**Caenorhabditis elegans usp-48, Ubiquitin carboxyl-terminal hydrolase usp-48**

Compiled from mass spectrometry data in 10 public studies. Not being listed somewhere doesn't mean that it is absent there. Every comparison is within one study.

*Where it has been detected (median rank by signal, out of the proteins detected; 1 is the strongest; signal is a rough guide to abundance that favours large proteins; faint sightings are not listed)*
- whole animal: no. 2600 of 5500 (2 studies, 2300 to 2800)
- L4 larva: no. 3100 of 6000 (1 study)
- whole body: no. 3100 of 5200 (3 studies, 570 to 3500)
- young adult: no. 3200 of 5400 (1 study)

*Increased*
- insoluble protein aggregates from Caenorhabditis elegans | day 6 vs day 0, wild type | 1.6x (n=3)
- 1-day-old adult Caenorhabditis elegans sek-1 mutant worms | cisplatin (300 ug/ml, 6 h) vs untreated, in sek-1 mutants | 1.4x (n=4)

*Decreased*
- soluble fraction of lysate from non-synchronized hsp-17 deletion Caenorhabditis elegans heated at 37 °C | added Hsp17 vs no added chaperone | 4.3x (n=4)

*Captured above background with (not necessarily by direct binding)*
- streptavidin pull-downs from L4-stage Caenorhabditis elegans worms grown on OP50 with biotin at 25 C | MSTR-1::TurboID pull-down vs wild-type N2 (no TurboID) | quantified only in MSTR-1 TurboID (n=3)
- streptavidin pull-downs of biotinylated proteins from whole Caenorhabditis elegans animals | DAF-16::TurboID pull-down vs control line pull-down, wild-type background | 62x (n=3)
- streptavidin pull-downs of biotinylated proteins from whole Caenorhabditis elegans animals | DAF-16::TurboID pull-down in daf-2(e1370) vs control line pull-down | 140x (n=3)
- streptavidin pull-downs from Caenorhabditis elegans worms | UFD-3 TurboID pull-down vs no TurboID control | 10x (n=3)